Bend6, BEN domain-containing protein 6 in Mus musculus

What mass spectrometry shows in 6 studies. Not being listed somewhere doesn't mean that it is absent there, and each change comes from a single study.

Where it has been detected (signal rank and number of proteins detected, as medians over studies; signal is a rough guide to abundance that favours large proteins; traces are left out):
  midbrain	#3100 of 5100 (1 study)
  cortical neurons	#4100 of 6900 (1 study)
  cerebellum	#4100 of 6000 (2 studies, 3800 to 4400)

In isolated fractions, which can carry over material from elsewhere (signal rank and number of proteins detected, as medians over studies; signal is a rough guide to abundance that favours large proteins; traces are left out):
  brain, pericentric heterochromatin	#750 of 2800 (1 study)

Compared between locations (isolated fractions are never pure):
  dorsal spinal cord vs dorsal root ganglia — Mus musculus — 7.3-fold higher (n=6)